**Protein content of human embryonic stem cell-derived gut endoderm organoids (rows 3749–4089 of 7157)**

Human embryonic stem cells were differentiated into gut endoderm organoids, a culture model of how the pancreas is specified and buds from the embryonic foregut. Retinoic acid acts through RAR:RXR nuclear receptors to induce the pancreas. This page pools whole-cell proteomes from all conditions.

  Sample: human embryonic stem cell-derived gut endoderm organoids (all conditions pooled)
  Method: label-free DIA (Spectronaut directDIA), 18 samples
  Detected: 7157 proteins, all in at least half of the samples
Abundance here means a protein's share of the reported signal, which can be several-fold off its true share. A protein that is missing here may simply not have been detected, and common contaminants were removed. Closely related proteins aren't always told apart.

Centrosomal protein of 85 kDa (CEP85): 16 ppm; Ubiquitin carboxyl-terminal hydrolase 15 (USP15): 16 ppm; Threonylcarbamoyladenosine tRNA methylthiotransferase (CDKAL1): 16 ppm; Nuclear receptor-binding factor 2 (NRBF2): 16 ppm; SHC-transforming protein 1 (SHC1): 16 ppm; Serine/threonine-protein kinase D1 (PRKD1): 16 ppm; Serine palmitoyltransferase 2 (SPTLC2): 16 ppm; Centrosomal protein of 131 kDa (CEP131): 16 ppm; BSD domain-containing protein 1 (BSDC1): 16 ppm; Pre-mRNA-processing factor 39 (PRPF39): 16 ppm; Isoform of Q8NB37, Glutamine amidotransferase-like class 1 domain-containing protein 1 (GATD1): 16 ppm; BUD13 homolog (BUD13): 16 ppm; Tetratricopeptide repeat protein 4 (TTC4): 16 ppm; Pleckstrin homology domain-containing family G member 2 (PLEKHG2): 16 ppm; RUS family member 1 (RUSF1): 16 ppm; TLE family member 5 (TLE5): 16 ppm; SCY1-like protein 2 (SCYL2): 16 ppm; Poly(A) RNA polymerase, mitochondrial (MTPAP): 16 ppm; Cytochrome c oxidase assembly factor 3 homolog, mitochondrial (COA3): 16 ppm, found in 17 of 18; Biogenesis of lysosome-related organelles complex 1 subunit 3 (BLOC1S3): 16 ppm; Ras-related protein Rab-8B (RAB8B): 16 ppm; Probable E3 ubiquitin-protein ligase IRF2BPL (IRF2BPL): 16 ppm; Histone-lysine N-methyltransferase NSD3 (NSD3): 16 ppm.
Vacuolar-sorting protein SNF8 (SNF8): 16 ppm; Large ribosomal subunit protein uL24m (MRPL24): 16 ppm; Eukaryotic peptide chain release factor GTP-binding subunit ERF3B (GSPT2): 16 ppm; Ubiquitin carboxyl-terminal hydrolase 4 (USP4): 16 ppm; Protocadherin-1 (PCDH1): 16 ppm; Pyrroline-5-carboxylate reductase 3 (PYCR3): 16 ppm; Dual E2 ubiquitin-conjugating enzyme/E3 ubiquitin-protein ligase BIRC6 (BIRC6): 16 ppm; Ribose-phosphate pyrophosphokinase 1 (PRPS1): 16 ppm; Intraflagellar transport protein 25 homolog (IFT25): 16 ppm, found in 17 of 18; Isocitrate dehydrogenase [NAD] subunit beta, mitochondrial (IDH3B): 16 ppm; Protein HTATIP2 (HTATIP2): 16 ppm; F-box only protein 22 (FBXO22): 16 ppm; Zinc transporter SLC39A7 (SLC39A7): 16 ppm; Growth factor receptor-bound protein 7 (GRB7): 16 ppm; Glucocorticoid modulatory element-binding protein 1 (GMEB1): 16 ppm; STE20-like serine/threonine-protein kinase (SLK): 16 ppm; Armadillo-like helical domain-containing protein 3 (ARMH3): 16 ppm; Adrenodoxin, mitochondrial (FDX1): 16 ppm; 60S ribosomal export protein NMD3 (NMD3): 16 ppm; Isoform of Q9Y3X0, Coiled-coil domain-containing protein 9 (CCDC9): 16 ppm; Ribosomal RNA-processing protein 8 (RRP8): 16 ppm; Probable phospholipid-transporting ATPase IIA (ATP9A): 16 ppm; Protein FAM114A2 (FAM114A2): 16 ppm.
RCC1-like G exchanging factor-like protein (RCC1L): 16 ppm; Nuclear receptor corepressor 2 (NCOR2): 16 ppm; Bifunctional methylenetetrahydrofolate dehydrogenase/cyclohydrolase, mitochondrial (MTHFD2): 16 ppm; Isoform of Q12851, Protein kinase domain-containing protein (MAP4K2): 16 ppm; Isoform of P78312, FAM193_C domain-containing protein (FAM193A): 16 ppm; Mediator of RNA polymerase II transcription subunit 14 (MED14): 16 ppm; Thyroid receptor-interacting protein 6 (TRIP6): 16 ppm; Isoform of O95785, Protein Wiz (WIZ): 16 ppm; NADH dehydrogenase [ubiquinone] flavoprotein 2, mitochondrial (NDUFV2): 16 ppm; Isoform of Q99700, LsmAD domain-containing protein (ATXN2): 16 ppm; PDZ domain-containing protein 11 (PDZD11): 16 ppm; Neuron navigator 2 (NAV2): 16 ppm; Vasorin (VASN): 16 ppm; Zinc finger CCCH domain-containing protein 7B (ZC3H7B): 16 ppm; Allograft inflammatory factor 1-like (AIF1L): 16 ppm; EARP and GARP complex-interacting protein 1 (EIPR1): 16 ppm; Immunoglobulin-binding protein 1 (IGBP1): 16 ppm; Solute carrier family 38 member 10 (SLC38A10): 16 ppm; Protein CUSTOS (CUSTOS): 16 ppm; Target of Myb1 membrane trafficking protein (TOM1): 16 ppm; Ganglioside-induced differentiation-associated protein 1 (GDAP1): 16 ppm; Rho GTPase-activating protein 42 (ARHGAP42): 16 ppm; DNA-directed RNA polymerase, mitochondrial (POLRMT): 16 ppm.
Rab GTPase-activating protein 1 (RABGAP1): 16 ppm; Anaphase-promoting complex subunit 5 (ANAPC5): 16 ppm; Transforming growth factor-beta-induced protein ig-h3 (TGFBI): 16 ppm, found in 17 of 18; Ribosome quality control complex subunit TCF25 (TCF25): 16 ppm; Ras-related protein Rab-34 (RAB34): 16 ppm; Polycomb group RING finger protein 6 (PCGF6): 16 ppm; Isoform of Q9NYR9, NF-kappa-B inhibitor-interacting Ras-like protein 2 (NKIRAS2): 16 ppm; Nuclear valosin-containing protein-like (NVL): 16 ppm; G protein pathway suppressor 2 (GPS2): 16 ppm; Rab GTPase-binding effector protein 1 (RABEP1): 16 ppm; Sigma intracellular receptor 2 (TMEM97): 16 ppm; NADH-cytochrome b5 reductase 1 (CYB5R1): 16 ppm; Inositol-tetrakisphosphate 1-kinase (ITPK1): 16 ppm; Fibroblast growth factor receptor substrate 2 (FRS2): 16 ppm; Eukaryotic translation initiation factor 1b (EIF1B): 16 ppm; Carbonic anhydrase 4 (CA4): 16 ppm; GPI-anchor transamidase component PIGS (PIGS): 16 ppm; Protein odr-4 homolog (ODR4): 16 ppm; ER membrane protein complex subunit 6 (EMC6): 16 ppm; E3 ubiquitin ligase TRAF3IP2 (TRAF3IP2): 16 ppm, found in 17 of 18; Ceroid-lipofuscinosis neuronal protein 6 (CLN6): 16 ppm; Ester hydrolase C11orf54 (C11orf54): 16 ppm; PHD finger protein 3 (PHF3): 16 ppm.
Phosphatidylinositol-3,5-bisphosphate 3-phosphatase MTMR14 (MTMR14): 16 ppm; Retinoblastoma-binding protein 5 (RBBP5): 16 ppm; Armadillo repeat-containing protein 5 (ARMC5): 16 ppm; Serine beta-lactamase-like protein LACTB, mitochondrial (LACTB): 16 ppm; Short coiled-coil protein (SCOC): 16 ppm; Ankyrin repeat and LEM domain-containing protein 2 (ANKLE2): 16 ppm; Mitogen-activated protein kinase kinase kinase 7 (MAP3K7): 16 ppm; Ribosomal oxygenase 2 (RIOX2): 15 ppm; Vacuolar protein sorting-associated protein 41 homolog (VPS41): 15 ppm; Dihydrofolate reductase (DHFR): 15 ppm; HLA class I histocompatibility antigen, A alpha chain (HLA-A): 15 ppm; Zinc finger protein 593 (ZNF593): 15 ppm, found in 16 of 18; RAC-beta serine/threonine-protein kinase (AKT2): 15 ppm; DNA excision repair protein ERCC-5 (ERCC5): 15 ppm; Caspase-7 (CASP7): 15 ppm; Dynactin subunit 4 (DCTN4): 15 ppm; Membrane-associated tyrosine- and threonine-specific cdc2-inhibitory kinase (PKMYT1): 15 ppm; Ribosome-recycling factor, mitochondrial (MRRF): 15 ppm; Guanine nucleotide-binding protein-like 3-like protein (GNL3L): 15 ppm; HAUS augmin-like complex subunit 6 (HAUS6): 15 ppm; Ubiquinone biosynthesis protein COQ9, mitochondrial (COQ9): 15 ppm; Mothers against decapentaplegic homolog 2 (SMAD2): 15 ppm; Lethal(3)malignant brain tumor-like protein 2 (L3MBTL2): 15 ppm.
Receptor-type tyrosine-protein phosphatase gamma (PTPRG): 15 ppm; U3 small nucleolar ribonucleoprotein protein IMP4 (IMP4): 15 ppm; NCK-interacting protein with SH3 domain (NCKIPSD): 15 ppm; Terminal uridylyltransferase 4 (TUT4): 15 ppm; DNA-directed RNA polymerase III subunit RPC2 (POLR3B): 15 ppm; DNA replication complex GINS protein PSF1 (GINS1): 15 ppm; Tetratricopeptide repeat protein 19, mitochondrial (TTC19): 15 ppm; Ribosome biogenesis protein SLX9 homolog (SLX9): 15 ppm; ARF GTPase-activating protein GIT2 (GIT2): 15 ppm; BRISC and BRCA1-A complex member 1 (BABAM1): 15 ppm; Histamine N-methyltransferase (HNMT): 15 ppm; tRNA (adenine(58)-N(1))-methyltransferase, mitochondrial (TRMT61B): 15 ppm; Coronin-6 (CORO6): 15 ppm; ATP-binding cassette sub-family B member 6 (ABCB6): 15 ppm, found in 17 of 18; Putative protein-lysine deacylase ABHD14B (ABHD14B): 15 ppm; Leukocyte elastase inhibitor (SERPINB1): 15 ppm; Cyclin-T1 (CCNT1): 15 ppm; U11/U12 small nuclear ribonucleoprotein 48 kDa protein (SNRNP48): 15 ppm, found in 16 of 18; Ufm1-specific protease 2 (UFSP2): 15 ppm; tRNA (guanine(37)-N(1))-methyltransferase (TRMT5): 15 ppm; Zinc finger protein 574 (ZNF574): 15 ppm; Cytochrome c oxidase assembly protein COX20, mitochondrial (COX20): 15 ppm; Repressor of RNA polymerase III transcription MAF1 homolog (MAF1): 15 ppm, found in 14 of 18.
N-terminal Xaa-Pro-Lys N-methyltransferase 1 (NTMT1): 15 ppm; Thiol S-methyltransferase TMT1B (TMT1B): 15 ppm; Kinetochore protein Spc25 (SPC25): 15 ppm; Ribosomal protein S6 kinase beta-1 (RPS6KB1): 15 ppm; Transmembrane protein 131 (TMEM131): 15 ppm; Pleckstrin homology domain-containing family O member 2 (PLEKHO2): 15 ppm; Vang-like protein 2 (VANGL2): 15 ppm; Tight junction protein ZO-3 (TJP3): 15 ppm; Calmodulin-regulated spectrin-associated protein 1 (CAMSAP1): 15 ppm; Centromere protein C (CENPC): 15 ppm; NADH dehydrogenase [ubiquinone] 1 beta subcomplex subunit 1 (NDUFB1): 15 ppm; Brefeldin A-inhibited guanine nucleotide-exchange protein 1 (ARFGEF1): 15 ppm; Mitochondrial import inner membrane translocase subunit Tim8 A (TIMM8A): 15 ppm; Phospholipase D2 (PLD2): 15 ppm; Bis(monoacylglycero)phosphate synthase CLN5 (CLN5): 15 ppm; Arfaptin-2 (ARFIP2): 15 ppm; Ribosomal RNA-processing protein 7 homolog A (RRP7A): 15 ppm; 1-acyl-sn-glycerol-3-phosphate acyltransferase alpha (AGPAT1): 15 ppm; Protein BUD31 homolog (BUD31): 15 ppm; Zinc finger protein 281 (ZNF281): 15 ppm; Delta(14)-sterol reductase TM7SF2 (TM7SF2): 15 ppm; Inositol polyphosphate 5-phosphatase K (INPP5K): 15 ppm; Exosome complex component RRP43 (EXOSC8): 15 ppm.
G-patch domain and KOW motifs-containing protein (GPKOW): 15 ppm; Myotubularin-related protein 9 (MTMR9): 15 ppm; RNA-binding protein 3 (RBM3): 15 ppm; Dual specificity mitogen-activated protein kinase kinase 1 (MAP2K1): 15 ppm; A disintegrin and metalloproteinase with thrombospondin motifs 7 (ADAMTS7): 15 ppm; Protein Daple (CCDC88C): 15 ppm; Prenylcysteine oxidase 1-like (PCYOX1L): 15 ppm; RNA 3'-terminal phosphate cyclase (RTCA): 15 ppm; Serine/threonine-protein kinase RIO2 (RIOK2): 15 ppm; Translation initiation factor eIF2B subunit delta (EIF2B4): 15 ppm; STING ER exit protein (STEEP1): 15 ppm; Non-homologous end-joining factor 1 (NHEJ1): 15 ppm; Nuclear receptor coactivator 6 (NCOA6): 15 ppm; 11-beta-hydroxysteroid dehydrogenase type 2 (HSD11B2): 15 ppm; Mediator of RNA polymerase II transcription subunit 6 (MED6): 15 ppm; RNA binding motif protein, X-linked-like-1 (RBMXL1): 15 ppm; Choline transporter-like protein 1 (SLC44A1): 15 ppm; Anoctamin-6 (ANO6): 15 ppm; Sterol 26-hydroxylase, mitochondrial (CYP27A1): 15 ppm; Nucleoporin NUP42 (NUP42): 15 ppm; Actin-related protein 3B (ACTR3B): 15 ppm; RNA polymerase II elongation factor ELL (ELL): 15 ppm; Neutral cholesterol ester hydrolase 1 (NCEH1): 15 ppm.
2-amino-3-ketobutyrate coenzyme A ligase, mitochondrial (GCAT): 15 ppm, found in 16 of 18; 3'-5' exoribonuclease 1 (ERI1): 15 ppm; Isoform of Q2PZI1, Probable C-mannosyltransferase DPY19L1 (DPY19L1): 15 ppm; Protein Hook homolog 1 (HOOK1): 15 ppm; GTP-binding protein 8 (GTPBP8): 15 ppm; Histone-lysine N-methyltransferase EHMT1 (EHMT1): 15 ppm; WD repeat-containing protein 11 (WDR11): 15 ppm; UDP-glucuronic acid decarboxylase 1 (UXS1): 15 ppm; Protein Jumonji (JARID2): 15 ppm; Grainyhead-like protein 2 homolog (GRHL2): 15 ppm, found in 17 of 18; Endophilin-A1 (SH3GL2): 15 ppm; Coiled-coil and C2 domain-containing protein 1B (CC2D1B): 15 ppm; 52 kDa repressor of the inhibitor of the protein kinase (THAP12): 15 ppm; Lysine-specific demethylase 4A (KDM4A): 15 ppm; E3 ubiquitin-protein transferase MAEA (MAEA): 15 ppm; Cell adhesion molecule 4 (CADM4): 15 ppm; Plexin-A1 (PLXNA1): 15 ppm; Zinc finger protein 385A (ZNF385A): 15 ppm; Zinc finger protein 687 (ZNF687): 15 ppm; Ubiquitin carboxyl-terminal hydrolase 54 (USP54): 15 ppm; Receptor-type tyrosine-protein phosphatase alpha (PTPRA): 15 ppm; Zinc finger CCCH-type with G patch domain-containing protein (ZGPAT): 15 ppm; Integrator complex subunit 7 (INTS7): 15 ppm.
Protein Hook homolog 3 (HOOK3): 15 ppm; GTP-binding protein 10 (GTPBP10): 15 ppm; Uncharacterized protein C1orf198 (C1orf198): 15 ppm; RNA-binding protein 24 (RBM24/RBM38): 15 ppm; Kinesin-like protein KIF3B (KIF3B): 15 ppm; Activating molecule in BECN1-regulated autophagy protein 1 (AMBRA1): 15 ppm; Glycerol-3-phosphate acyltransferase 4 (GPAT4): 15 ppm; Stonin-2 (STON2): 15 ppm, found in 16 of 18; Box C/D snoRNA protein 1 (ZNHIT6): 15 ppm; Methylcrotonoyl-CoA carboxylase beta chain, mitochondrial (MCCC2): 15 ppm; ATP-binding cassette sub-family D member 1 (ABCD1): 15 ppm; F-box/SPRY domain-containing protein 1 (FBXO45): 15 ppm, found in 17 of 18; Retinoic acid receptor RXR-alpha (RXRA): 15 ppm; Leucine-rich repeat-containing G-protein coupled receptor 4 (LGR4): 15 ppm; Zinc finger protein 672 (ZNF672): 15 ppm; Protein PALS1 (PALS1): 15 ppm; Protein LTV1 homolog (LTV1): 15 ppm; Pumilio homolog 2 (PUM2): 15 ppm; WD repeat-containing protein 54 (WDR54): 15 ppm; Zinc finger CCHC domain-containing protein 17 (ZCCHC17): 15 ppm; m-AAA protease-interacting protein 1, mitochondrial (MAIP1): 15 ppm; Protein XRP2 (RP2): 15 ppm; Glycogenin-2 (GYG2): 15 ppm.
Diablo IAP-binding mitochondrial protein (DIABLO): 15 ppm; Centrosomal protein of 97 kDa (CEP97): 15 ppm; Vacuolar protein sorting-associated protein 52 homolog (VPS52): 15 ppm; Cytoplasmic 60S subunit biogenesis factor ZNF622 (ZNF622): 15 ppm; HEAT repeat-containing protein 5A (HEATR5A): 15 ppm; Histone deacetylase complex subunit SAP30 (SAP30): 15 ppm; Transcription factor 7-like 1 (TCF7L1): 15 ppm; SH2 domain-containing adapter protein B (SHB): 15 ppm; Sialate O-acetylesterase (SIAE): 15 ppm; Mast/stem cell growth factor receptor Kit (KIT): 15 ppm; RNA-binding motif protein, X-linked 2 (RBMX2): 14 ppm; HAUS augmin-like complex subunit 4 (HAUS4): 14 ppm; DNA-directed RNA polymerases I, II, and III subunit RPABC3 (POLR2H): 14 ppm; Arf-GAP with SH3 domain, ANK repeat and PH domain-containing protein 3 (ASAP3): 14 ppm; Superkiller complex protein 3 (SKIC3): 14 ppm; Pro-cathepsin H (CTSH): 14 ppm; Actin-related protein 8 (ACTR8): 14 ppm; Caskin-2 (CASKIN2): 14 ppm; Palmitoyltransferase ZDHHC4 (ZDHHC4): 14 ppm; Borealin (CDCA8): 14 ppm; Protein transport protein Sec24B (SEC24B): 14 ppm; Spermatogenesis-associated serine-rich protein 2 (SPATS2): 14 ppm; Signal transducer and activator of transcription 3 (STAT3): 14 ppm.
Chromatin assembly factor 1 subunit B (CHAF1B): 14 ppm; Coiled-coil domain-containing protein 43 (CCDC43): 14 ppm; Kinase D-interacting substrate of 220 kDa (KIDINS220): 14 ppm; Protein NYNRIN (NYNRIN): 14 ppm; Alpha-1,3/1,6-mannosyltransferase ALG2 (ALG2): 14 ppm; General transcription and DNA repair factor IIH helicase subunit XPD (ERCC2): 14 ppm; Exopolyphosphatase PRUNE1 (PRUNE1): 14 ppm; Coiled-coil domain-containing protein 14 (CCDC14): 14 ppm, found in 17 of 18; Fanconi anemia group D2 protein (FANCD2): 14 ppm; Extracellular superoxide dismutase [Cu-Zn] (SOD3): 14 ppm; Kinesin-like protein KIF3A (KIF3A): 14 ppm; Zinc finger protein 384 (ZNF384): 14 ppm; Coiled-coil domain-containing protein 134 (CCDC134): 14 ppm; Centrosomal protein of 170 kDa protein B (CEP170B): 14 ppm; Biogenesis of lysosome-related organelles complex 1 subunit 4 (BLOC1S4): 14 ppm; E3 ubiquitin-protein ligase XIAP (XIAP): 14 ppm; ATP synthase mitochondrial F1 complex assembly factor 2 (ATPAF2): 14 ppm, found in 16 of 18; Integral membrane protein 2C (ITM2C): 14 ppm; WD repeat-containing protein 3 (WDR3): 14 ppm; ATR-interacting protein (ATRIP): 14 ppm; tRNA N6-adenosine threonylcarbamoyltransferase, mitochondrial (OSGEPL1): 14 ppm; Death-associated protein kinase 3 (DAPK3): 14 ppm; E3 ubiquitin-protein ligase RBBP6 (RBBP6): 14 ppm.
Hyaluronan and proteoglycan link protein 3 (HAPLN3): 14 ppm; Transcription elongation factor A protein-like 5 (TCEAL5): 14 ppm; Roquin-1 (RC3H1): 14 ppm; RNA-binding motif, single-stranded-interacting protein 1 (RBMS1): 14 ppm; Forkhead box protein K2 (FOXK2): 14 ppm; Adenylyltransferase and sulfurtransferase MOCS3 (MOCS3): 14 ppm; Kinesin-like protein KIF1B (KIF1B): 14 ppm; Rootletin (CROCC): 14 ppm; Toll-interacting protein (TOLLIP): 14 ppm; BAG family molecular chaperone regulator 2 (BAG2): 14 ppm; Zinc finger protein 14 (ZNF14): 14 ppm; TOX high mobility group box family member 4 (TOX4): 14 ppm; Homeobox and leucine zipper protein Homez (HOMEZ): 14 ppm; Protein Shroom2 (SHROOM2): 14 ppm; Isoform of Q5TBA9, Protein furry homolog (FRY): 14 ppm; Adenosine deaminase (ADA): 14 ppm; FERM domain-containing protein 8 (FRMD8): 14 ppm; BAG family molecular chaperone regulator 1 (BAG1): 14 ppm; DGAT1/2-independent enzyme synthesizing storage lipids (TMEM68): 14 ppm; Ferric-chelate reductase 1 (FRRS1): 14 ppm; Elongator complex protein 2 (ELP2): 14 ppm; Zinc finger protein 579 (ZNF579): 14 ppm; Protein FAM91A1 (FAM91A1): 14 ppm.
Small ribosomal subunit protein uS5m (MRPS5): 14 ppm; Squalene monooxygenase (SQLE): 14 ppm; Torsin-1B (TOR1B): 14 ppm; F-box/WD repeat-containing protein 1A (BTRC): 14 ppm; Ataxin-3 (ATXN3): 14 ppm; Guanine nucleotide-binding protein G(I)/G(S)/G(T) subunit beta-2 (GNB2): 14 ppm; F-box only protein 2 (FBXO2): 14 ppm; Histone deacetylase complex subunit SAP30L (SAP30L): 14 ppm; Fibroblast growth factor receptor 1 (FGFR1): 14 ppm; Multidrug resistance-associated protein 1 (ABCC1): 14 ppm; Protein cholesin (CHLSN): 14 ppm; NOP protein chaperone 1 (NOPCHAP1): 14 ppm; Probable ATP-dependent RNA helicase DHX34 (DHX34): 14 ppm; Transcription initiation factor TFIID subunit 5 (TAF5): 14 ppm; Sex comb on midleg-like protein 2 (SCML2): 14 ppm; NADH dehydrogenase [ubiquinone] 1 alpha subcomplex subunit 10, mitochondrial (NDUFA10): 14 ppm; Retinoic acid-induced protein 1 (RAI1): 14 ppm; N-alpha-acetyltransferase 20 (NAA20): 14 ppm; Protein PAXX (PAXX): 14 ppm; Voltage-dependent calcium channel subunit alpha-2/delta-1 (CACNA2D1): 14 ppm; Protein Mis18-alpha (MIS18A): 14 ppm; Proline/serine-rich coiled-coil protein 1 (PSRC1): 14 ppm; Glutaminyl-peptide cyclotransferase-like protein (QPCTL): 14 ppm.
DNA damage-binding protein 2 (DDB2): 14 ppm; Cell division cycle 7-related protein kinase (CDC7): 14 ppm; Isoform of Q96ER3, Protein SAAL1 (SAAL1): 14 ppm; Vesicle-associated membrane protein 3 (VAMP3): 14 ppm, found in 17 of 18; Ubiquitin carboxyl-terminal hydrolase 47 (USP47): 14 ppm; Chromodomain-helicase-DNA-binding protein 6 (CHD6): 14 ppm; Protein Spindly (SPDL1): 14 ppm; Protein FAM171A2 (FAM171A2): 14 ppm; Upstream stimulatory factor 1 (USF1): 14 ppm; Protein arginine methyltransferase NDUFAF7, mitochondrial (NDUFAF7): 14 ppm; GRB10-interacting GYF protein 1 (GIGYF1): 14 ppm; Zinc finger protein 609 (ZNF609): 14 ppm; Mediator of RNA polymerase II transcription subunit 19 (MED19): 14 ppm; Hypoxia-inducible factor 1-alpha inhibitor (HIF1AN): 14 ppm; Centromere protein K (CENPK): 14 ppm; Hepatocyte nuclear factor 3-alpha (FOXA1): 14 ppm; 2-(3-amino-3-carboxypropyl)histidine synthase subunit 1 (DPH1): 14 ppm; Surfeit locus protein 2 (SURF2): 14 ppm; ENSG00000288208 readthrough, Adenine DNA glycosylase (ENSG00000288208): 14 ppm.